Actin-related protein 2/3 complex subunit 3 (A0A480F2X2), Sus scrofa

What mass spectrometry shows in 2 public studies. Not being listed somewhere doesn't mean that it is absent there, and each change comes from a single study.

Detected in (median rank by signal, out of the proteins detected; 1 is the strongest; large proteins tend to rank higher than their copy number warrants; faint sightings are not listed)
- small intestine submucosa; no. 430 of 1300 (1 study)
- vocal fold; no. 920 of 1600 (1 study)
- pituitary gland; no. 2100 of 6400 (1 study)